Mus musculus Pimreg (Protein PIMREG)

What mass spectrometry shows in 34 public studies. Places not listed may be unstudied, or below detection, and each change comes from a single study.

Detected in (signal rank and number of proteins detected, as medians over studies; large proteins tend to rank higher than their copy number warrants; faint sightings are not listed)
- Pfa1 cells	rank 1500 of 4100 (1 study)
- mIMCD3 cells	rank 2700 of 5400 (1 study)
- spinal cord stem cell cultures	rank 3300 of 7700 (1 study)
- lung adenocarcinoma cells	rank 3200 of 5500 (1 study)
- J774A.1 cells	rank 3400 of 5900 (1 study)
- E0771 cells	rank 3500 of 6000 (1 study)
- BMA3.1A7 cells	rank 3400 of 5500 (1 study)
- CGR8 cells	rank 3700 of 6000 (1 study)
- BV-2 cells	rank 4100 of 7100 (2 studies, 2700 to 5500)
- pluripotent stem cells	rank 4100 of 7000 (1 study)
- head	rank 3800 of 5800 (1 study)
- CD4+ T cells	rank 4400 of 6900 (2 studies, 4100 to 4700)
- anterior presomitic mesoderm	rank 4600 of 7500 (1 study)
- embryonic fibroblasts	rank 4400 of 6600 (4 studies, 1700 to 5000)
- posterior presomitic mesoderm	rank 4600 of 7400 (1 study)
- γδT17 cells	rank 4200 of 6100 (1 study)
- T cells	rank 4700 of 7400 (1 study)
- somites	rank 4800 of 7500 (1 study)
- mast cells	rank 4600 of 6600 (1 study)
- Th2 cells	rank 4800 of 7100 (1 study)

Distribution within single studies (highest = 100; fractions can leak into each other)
- fractions of neural stem cells: nucleus 100, whole 57, cytosol 31

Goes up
- mouse C3H10T1/2 cells; Acly shRNA knockdown vs control: 2.7× (n=3)
- activated OT-1 CD8 T cells expanded in culture from mouse lymph nodes, fixed and sorted by cell cycle phase; S phase vs late G1 phase: 5.2× (n=3)
- activated OT-1 CD8 T cells expanded in culture from mouse lymph nodes, fixed and sorted by cell cycle phase; G2 and M phase vs late G1 phase: 8.4× (n=3)
- epiblast-like cells differentiated for 48 h from mouse J1 embryonic stem cells vs naive mouse J1 embryonic stem cells cultured in 2i/LIF; epiblast-like cells (48 h differentiation) vs naive embryonic stem cells, both wild type: 4.5× (n=3)
- mouse embryonic stem cell-derived gastruloids; 120 h vs 0 h: 1.7× (n=3)
- mouse NIH3T3 fibroblasts, fixed and sorted by cell cycle phase; G2 and M phase vs G1 phase: quantified only in 3T3 G2M (n=4)

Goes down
- primary CD4+ T cells from mice transduced with an empty vector; CD3/CD28 activation for 24 h vs non-stimulated, empty vector: 2.4× (n=4)
- primary CD4+ T cells from mice transduced with an empty vector; CD3/CD28 activation for 48 h vs non-stimulated, empty vector: 3× (n=4)
- mouse CD8 T cells activated and expanded in culture for 8 days; Dot1l knockout vs wild type: 1.7× (n=4)
- mouse CD8 T cells activated and expanded in culture for 8 days; SGC-0946 vs DMSO: 1.5× (n=4)
- mouse embryonic fibroblasts and early iPSC colonies during reprogramming with Yamanaka factors; CYLD-deficient vs wild-type, day 3 of reprogramming: 3.1× (n=3)
- mouse embryonic fibroblasts and early iPSC colonies during reprogramming with Yamanaka factors; day 3 vs day 0 of reprogramming, wild-type: 1.7× (n=3)
- mouse embryonic fibroblasts and early iPSC colonies during reprogramming with Yamanaka factors; day 3 vs day 0 of reprogramming, CYLD-deficient: 4.9× (n=3)
- mouse EPP2 pancreatic cancer cells with doxycycline-induced Cas9; Ctu1 knockout vs control, both with 50 nM rapamycin: 1.6× (n=5)
- mouse EPP2 pancreatic cancer cells with doxycycline-induced Cas9; Elp3 knockout vs control, both with 50 nM rapamycin: 1.9× (n=5)
- mouse EPP2 pancreatic cancer cells with doxycycline-induced Cas9; 50 nM rapamycin (40 h) vs DMSO in Ctu1 knockout cells: 1.5× (n=5)
- mouse EPP2 pancreatic cancer cells with doxycycline-induced Cas9; 50 nM rapamycin (40 h) vs DMSO in Elp3 knockout cells: 1.6× (n=5)
- mouse embryonic stem cell-derived gastruloids; 48 h vs 0 h: quantified only in 0 h (n=3)
- cultured primary mouse mast cells; IgE and IL-33 vs untreated: 2× (n=4)
- cultured primary mouse mast cells; IL-4 and IL-33 vs untreated: 1.7× (n=4)
- cultured primary mouse mast cells; IgE, IL-4 and IL-33 vs untreated: 2.8× (n=4)
- MutuDC dendritic cell line from mouse; CpG vs mock: quantified only in mock (n=3)
- in vitro-expanded IL-17-producing γδ T cells from mouse lymph nodes; IL-1β and IL-23 (psoriatic) vs IL-7 alone (homeostatic): 2.4× (n=12)

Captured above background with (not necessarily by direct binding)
- streptavidin pull-downs of EdU-labelled DNA-bound proteins from murine polyomavirus-infected C57 mouse embryonic fibroblasts; EdU pulse-chase (2 h) vs DMSO control with 2 h chase: quantified only in Chase EdU (n=5)
- streptavidin pull-downs of APEX2-biotinylated proteins from the striatum of adult mice with Anxa1-Cre-targeted dopamine axons; Anxa1-Cre APEX2 pull-down vs Cre-negative control, Lrrk2 G2019S vehicle: quantified only in G2019S vehicle (n=3)
- streptavidin pull-downs of APEX2-biotinylated proteins from the substantia nigra pars compacta of adult mice with Anxa1-Cre-targeted dopamine neurons; Anxa1-Cre APEX2 pull-down vs Cre-negative control, Lrrk2 G2019S vehicle: quantified only in G2019S vehicle (n=3)

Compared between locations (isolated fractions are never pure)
- mouse neural stem cells; nucleus vs whole cell input: 1.7× higher (n=4)
- mouse neural stem cells; nucleus vs cytosol: 3.1× higher (n=4)

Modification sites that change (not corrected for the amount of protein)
- S128 phosphorylation (Q8BFY7): mouse 3T3-L1 adipocytes differentiated in culture; TNF vs untreated, both insulin-stimulated: 9× higher (n=4)
- S128 phosphorylation (Q8BFY7): mouse 3T3-L1 adipocytes differentiated in culture; TNF vs untreated, both unstimulated: 9.7× higher (n=4)
- S128 phosphorylation (Q8BFY7): mouse Ba/F3 pro-B cells expressing JAK2; JAK2 V617F vs wild-type JAK2, both untreated: 1.9× higher (n=4)
- S128 phosphorylation (Q8BFY7): mouse Ba/F3 pro-B cells expressing JAK2 V617F; MEK inhibitor vs DMSO: quantified only in DMSO (n=4)
- S128 phosphorylation (Q8BFY7): mouse NIH3T3 cell clones stably expressing human Erk1; day 3 vs day 1 after plating, wild-type Erk1: 3.3× lower (n=3)
- S128 phosphorylation (Q8BFY7): mouse NIH3T3 cell clones stably expressing human Erk1; day 3 vs day 1 after plating, Erk1 R84H: 2.7× lower (n=3)
- S16 phosphorylation (Q8BFY7): mouse NIH3T3 cell clones stably expressing human Erk1; day 3 vs day 1 after plating, wild-type Erk1: 3.5× lower (n=3)
- S16 phosphorylation (Q8BFY7): mouse NIH3T3 cell clones stably expressing human Erk1; BVD-523 vs no inhibitor, Erk1 R84S, day 3: 2.4× lower (n=3)
- S72 phosphorylation (Q8BFY7): mouse Ba/F3 pro-B cells expressing JAK2; EPO vs untreated, wild-type JAK2: 2× higher (n=4)
- S72 phosphorylation (Q8BFY7): mouse Ba/F3 pro-B cells expressing JAK2; ruxolitinib and EPO vs EPO alone, wild-type JAK2: 1.7× lower (n=4)
- S72 phosphorylation (Q8BFY7): mouse NIH3T3 cell clones stably expressing human Erk1; day 3 vs day 1 after plating, Erk1 R84S: 2.9× lower (n=3)